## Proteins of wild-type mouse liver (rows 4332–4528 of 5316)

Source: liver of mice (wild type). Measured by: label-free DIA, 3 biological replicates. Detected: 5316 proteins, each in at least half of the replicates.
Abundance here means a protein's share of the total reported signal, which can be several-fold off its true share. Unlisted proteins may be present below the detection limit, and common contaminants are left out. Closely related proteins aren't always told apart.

rank	gene	protein	abundance (ppm)	found_in
4332	Cd163	Scavenger receptor cysteine-rich type 1 protein M130	12	3/3
4333	Plekha7	Pleckstrin homology domain-containing family A member 7	12	3/3
4334	Kdsr	3-ketodihydrosphingosine reductase	12	3/3
4335	Rbm28	RNA-binding protein 28	12	3/3
4336	Chmp7	Charged multivesicular body protein 7	12	3/3
4337	Atf2	Cyclic AMP-dependent transcription factor ATF-2	12	3/3
4338	Bcr	Breakpoint cluster region protein	12	3/3
4339	Glce	D-glucuronyl C5-epimerase	12	3/3
4340	Dcaf7	DDB1- and CUL4-associated factor 7	12	3/3
4341	Atg2b	Autophagy-related protein 2 homolog B	12	3/3
4342	Pfkp	ATP-dependent 6-phosphofructokinase, platelet type	12	3/3
4343	Hscb	Iron-sulfur cluster co-chaperone protein HscB	12	3/3
4344	Fig4	Polyphosphoinositide phosphatase	12	3/3
4345	Srd5a3	Polyprenal reductase	12	3/3
4346	Rexo4	RNA exonuclease 4	12	3/3
4347	Macroh2a2	Core histone macro-H2A.2	12	3/3
4348	Rhpn2	Rhophilin-2	12	3/3
4349	Emg1	Ribosomal RNA small subunit methyltransferase NEP1	12	3/3
4350	C1qa	Complement C1q subcomponent subunit A	12	3/3
4351	FRRS1	Ferric-chelate reductase 1	12	3/3
4352	Afg1l	AFG1-like ATPase	12	3/3
4353	Malsu1	Mitochondrial assembly of ribosomal large subunit protein 1	12	3/3
4354	Mepce	7SK snRNA methylphosphate capping enzyme	12	3/3
4355	Ubl7	Ubiquitin-like protein 7	12	3/3
4356	Wdr5	WD repeat-containing protein 5	12	3/3
4357	Ankle2	Ankyrin repeat and LEM domain-containing protein 2	12	3/3
4358	Caskin2	Caskin-2	12	3/3
4359	Specc1l	Cytospin-A	12	3/3
4360	Gemin6	Gem-associated protein 6	12	3/3
4361	Pde4c	3',5'-cyclic-AMP phosphodiesterase 4C	12	3/3
4362	Ubr5	E3 ubiquitin-protein ligase UBR5	12	3/3
4363	Bckdk	Branched-chain alpha-ketoacid dehydrogenase kinase	12	3/3
4364	Pank1	Pantothenate kinase 1	12	3/3
4365	Acap2	Arf-GAP with coiled-coil, ANK repeat and PH domain-containing protein 2	12	3/3
4366	Dars2	Aspartate--tRNA ligase, mitochondrial	12	3/3
4367	Tatdn3	Putative deoxyribonuclease TATDN3	12	2/3
4368	Rb1cc1	RB1-inducible coiled-coil protein 1	12	3/3
4369	Gramd2b	GRAM domain-containing protein 2B	12	3/3
4370	Psat1	Phosphoserine aminotransferase	12	3/3
4371	Naa16	N-alpha-acetyltransferase 16, NatA auxiliary subunit	12	3/3
4372	Rpusd4	Pseudouridylate synthase RPUSD4, mitochondrial	12	3/3
4373	Mapre3	Microtubule-associated protein RP/EB family member 3	12	3/3
4374	Thnsl1	Threonine synthase-like 1	12	3/3
4375	Isca1	Iron-sulfur cluster assembly 1 homolog, mitochondrial	12	3/3
4376	Mtmr6	Phosphatidylinositol-3,5-bisphosphate 3-phosphatase MTMR6	12	3/3
4377	Tmem186	Transmembrane protein 186	12	3/3
4378	Osbpl10	Oxysterol-binding protein-related protein 10	12	2/3
4379	Fam136a	Protein FAM136A	12	3/3
4380	Serpinb1a	Leukocyte elastase inhibitor A	12	3/3
4381	Rcor1	REST corepressor 1	12	3/3
4382	Mrps18b	Small ribosomal subunit protein mS40	12	3/3
4383	Dido1	Death-inducer obliterator 1	12	3/3
4384	Slc30a5	Proton-coupled zinc antiporter SLC30A5	12	3/3
4385	Ppm1f	Protein phosphatase 1F	12	3/3
4386	Tmem135	Transmembrane protein 135	12	3/3
4387	Exoc1	Exocyst complex component 1	12	3/3
4388	Hltf	Helicase-like transcription factor	12	3/3
4389	Klhl9	Kelch-like protein 9	12	3/3
4390	Zfyve26	Zinc finger FYVE domain-containing protein 26	12	3/3
4391	Ptk2	Focal adhesion kinase 1	12	3/3
4392	Ccdc90b	Coiled-coil domain-containing protein 90B, mitochondrial	12	3/3
4393	Dhx57	Putative ATP-dependent RNA helicase DHX57	12	3/3
4394	Wapl	Wings apart-like protein homolog	12	3/3
4395	Utp14a	U3 small nucleolar RNA-associated protein 14 homolog A	12	3/3
4396	Wdr89	WD repeat-containing protein 89	12	3/3
4397	Renbp	N-acylglucosamine 2-epimerase	12	3/3
4398	Man1b1	Endoplasmic reticulum mannosyl-oligosaccharide 1,2-alpha-mannosidase	12	3/3
4399	Pdpk1	3-phosphoinositide-dependent protein kinase 1	12	3/3
4400	Commd1	COMM domain-containing protein 1	12	3/3
4401	Ddx27	Probable ATP-dependent RNA helicase DDX27	12	3/3
4402	Diablo	Diablo IAP-binding mitochondrial protein	12	3/3
4403	Cd74	H-2 class II histocompatibility antigen gamma chain	12	3/3
4404	Bcap29	B-cell receptor-associated protein 29	12	3/3
4405	Pxk	PX domain-containing protein kinase-like protein	12	3/3
4406	Clasp2	CLIP-associating protein 2	12	3/3
4407	Pus7l	Pseudouridylate synthase PUS7L	12	3/3
4408	Arhgap12	Rho GTPase-activating protein 12	12	3/3
4409	Mcm7	DNA replication licensing factor MCM7	12	3/3
4410	Irgm2	Immunity-related GTPase family M protein 2	12	3/3
4411	Rbbp5	Retinoblastoma-binding protein 5	12	3/3
4412	Uprt	Uracil phosphoribosyltransferase homolog	12	3/3
4413	Prpf3	U4/U6 small nuclear ribonucleoprotein Prp3	12	3/3
4414	Bop1	Ribosome biogenesis protein BOP1	12	3/3
4415	Ubl5	Ubiquitin-like protein 5	12	3/3
4416	Eef1akmt4	EEF1A lysine methyltransferase 4	12	3/3
4417	Scamp1	Secretory carrier-associated membrane protein 1	12	3/3
4418	Dcaf5	DDB1- and CUL4-associated factor 5	12	3/3
4419	Gipc1	PDZ domain-containing protein GIPC1	12	3/3
4420	Pigl	N-acetylglucosaminyl-phosphatidylinositol de-N-acetylase	12	3/3
4421	Stam2	Signal transducing adapter molecule 2	12	3/3
4422	Ppp1r37	Protein phosphatase 1 regulatory subunit 37	12	3/3
4423	Exoc6	Exocyst complex component 6	12	3/3
4424	Polr1c	DNA-directed RNA polymerases I and III subunit RPAC1	12	3/3
4425	Surf6	Surfeit locus protein 6	12	3/3
4426	Tgoln1	Trans-Golgi network integral membrane protein 1	12	3/3
4427	Ankmy2	Ankyrin repeat and MYND domain-containing protein 2	12	3/3
4428	Mmrn2	Multimerin-2	12	3/3
4429	Rbm5	RNA-binding protein 5	11	3/3
4430	Tbcc	Tubulin-specific chaperone C	11	3/3
4431	Cebpb	CCAAT/enhancer-binding protein beta	11	3/3
4432	Pank4	4'-phosphopantetheine phosphatase	11	3/3
4433	Bcam	Basal cell adhesion molecule	11	3/3
4434	Trappc13	Trafficking protein particle complex subunit 13	11	3/3
4435	Mrpl55	Large ribosomal subunit protein mL55	11	3/3
4436	Itpr3	Inositol 1,4,5-trisphosphate-gated calcium channel ITPR3	11	3/3
4437	Gsk3a	Glycogen synthase kinase-3 alpha	11	3/3
4438	Fez2	Fasciculation and elongation protein zeta-2	11	3/3
4439	Cdc73	Parafibromin	11	3/3
4440	Pde8a	High affinity cAMP-specific and IBMX-insensitive 3',5'-cyclic phosphodiesterase 8A	11	3/3
4441	Mak16	Protein MAK16 homolog	11	3/3
4442	Agap3	Arf-GAP with GTPase, ANK repeat and PH domain-containing protein 3	11	3/3
4443	Tcn2	Transcobalamin-2	11	3/3
4444	Bsdc1	BSD domain-containing protein 1	11	3/3
4445	Nudt21	Cleavage and polyadenylation specificity factor subunit 5	11	3/3
4446	Sowahc	Ankyrin repeat domain-containing protein SOWAHC	11	3/3
4447	Ap3s2	AP-3 complex subunit sigma-2	11	3/3
4448	Sh3glb1	Endophilin-B1	11	3/3
4449	Grtp1	Growth hormone-regulated TBC protein 1	11	3/3
4450	Ubr7	Putative E3 ubiquitin-protein ligase UBR7	11	3/3
4451	Wars2	Tryptophan--tRNA ligase, mitochondrial	11	3/3
4452	Trim47	E3 ubiquitin-protein ligase TRIM47	11	3/3
4453	Klc2	Kinesin light chain 2	11	3/3
4454	Il16	Pro-interleukin-16	11	3/3
4455	Mre11	Double-strand break repair protein MRE11	11	3/3
4456	Prox1	Prospero homeobox protein 1	11	3/3
4457	Cdk4	Cyclin-dependent kinase 4	11	3/3
4458	Sergef	Secretion-regulating guanine nucleotide exchange factor	11	3/3
4459	Ddx28	Probable ATP-dependent RNA helicase DDX28	11	3/3
4460	Cggbp1	CGG triplet repeat-binding protein 1	11	3/3
4461	Aida	Axin interactor, dorsalization-associated protein	11	3/3
4462	Dbr1	Lariat debranching enzyme	11	3/3
4463	Smg8	Nonsense-mediated mRNA decay factor SMG8	11	3/3
4464	Slain2	SLAIN motif-containing protein 2	11	3/3
4465	Tbc1d13	TBC1 domain family member 13	11	3/3
4466	Fam185a	Protein FAM185A	11	3/3
4467	Ehmt1	Histone-lysine N-methyltransferase EHMT1	11	3/3
4468	Prkd2	Serine/threonine-protein kinase D2	11	3/3
4469	Sirt4	NAD-dependent protein lipoamidase sirtuin-4, mitochondrial	11	3/3
4470	Gnl3l	Guanine nucleotide-binding protein-like 3-like protein	11	3/3
4471	Chd2	Chromodomain-helicase-DNA-binding protein 2	11	3/3
4472	Crebbp	Histone lysine acetyltransferase CREBBP	11	3/3
4473	Trmt6	tRNA (adenine(58)-N(1))-methyltransferase non-catalytic subunit TRM6	11	3/3
4474	Mcrip2	MAPK regulated corepressor interacting protein 2	11	3/3
4475	Nfkb2	Nuclear factor NF-kappa-B p100 subunit	11	3/3
4476	Snx8	Sorting nexin-8	11	3/3
4477	Shank3	SH3 and multiple ankyrin repeat domains protein 3	11	3/3
4478	Inpp5a	Inositol polyphosphate-5-phosphatase A	11	3/3
4479	Mlst8	Target of rapamycin complex subunit LST8	11	3/3
4480	Trim33	E3 ubiquitin-protein ligase TRIM33	11	3/3
4481	Armc10	Armadillo repeat-containing protein 10	11	3/3
4482	Nol9	Polynucleotide 5'-hydroxyl-kinase NOL9	11	3/3
4483	Wdr82	WD repeat-containing protein 82	11	3/3
4484	Zyg11b	Protein zyg-11 homolog B	11	3/3
4485	Clec1b	C-type lectin domain family 1 member B	11	3/3
4486	Pde4dip	Myomegalin	11	3/3
4487	Itfg1	T-cell immunomodulatory protein	11	3/3
4488	Pstpip2	Proline-serine-threonine phosphatase-interacting protein 2	11	3/3
4489	Lig3	DNA ligase 3	11	3/3
4490	Arhgap45	Rho GTPase-activating protein 45	11	3/3
4491	Ptgfrn	Prostaglandin F2 receptor negative regulator	11	3/3
4492	Xpo4	Exportin-4	11	3/3
4493	Nfkbib	NF-kappa-B inhibitor beta	11	3/3
4494	Nup58	Nucleoporin p58/p45	11	3/3
4495	Qsox2	Sulfhydryl oxidase 2	11	3/3
4496	Sfxn3	Sideroflexin-3	11	3/3
4497	Entpd1	Ectonucleoside triphosphate diphosphohydrolase 1	11	3/3
4498	Cnot2	CCR4-NOT transcription complex subunit 2	11	3/3
4499	P06330	Ig heavy chain V region AC38 205.12	11	3/3
4500	COA4	Cytochrome c oxidase assembly factor 4 homolog, mitochondrial	11	3/3
4501	Gtf2e2	General transcription factor IIE subunit 2	11	3/3
4502	Wdr74	WD repeat-containing protein 74	11	3/3
4503	Cdh13	Cadherin-13	11	3/3
4504	Rnf40	E3 ubiquitin-protein ligase BRE1B	11	3/3
4505	Ints7	Integrator complex subunit 7	11	3/3
4506	Themis2	Protein THEMIS2	11	3/3
4507	Utp4	U3 small nucleolar RNA-associated protein 4 homolog	11	3/3
4508	Elmod2	ELMO domain-containing protein 2	11	3/3
4509	Phactr4	Phosphatase and actin regulator 4	11	3/3
4510	H2-Ab1	H-2 class II histocompatibility antigen, A beta chain	11	3/3
4511	Me2	NAD-dependent malic enzyme, mitochondrial	11	3/3
4512	Gpc4	Glypican-4	11	3/3
4513	Plcb1	1-phosphatidylinositol 4,5-bisphosphate phosphodiesterase beta-1	11	3/3
4514	Dennd6a	Protein DENND6A	11	3/3
4515	Papola	Poly(A) polymerase alpha	11	3/3
4516	Akap9	A-kinase anchor protein 9	11	3/3
4517	Rnf181	E3 ubiquitin-protein ligase RNF181	11	3/3
4518	Sdhaf1	Succinate dehydrogenase assembly factor 1, mitochondrial	11	3/3
4519	Mlkl	Mixed lineage kinase domain-like protein	11	3/3
4520	Art4	Ecto-ADP-ribosyltransferase 4	11	3/3
4521	Tlr3	Toll-like receptor 3	11	3/3
4522	Ggh	Gamma-glutamyl hydrolase	11	3/3
4523	Pakap	PALM2-AKAP2 fusion protein	11	3/3
4524	S100a16	Protein S100-A16	11	3/3
4525	Skt	Sickle tail protein	11	3/3
4526	Sumo1	Small ubiquitin-related modifier 1	11	3/3
4527	Scaf4	SR-related and CTD-associated factor 4	11	3/3
4528	Nosip	Nitric oxide synthase-interacting protein	11	3/3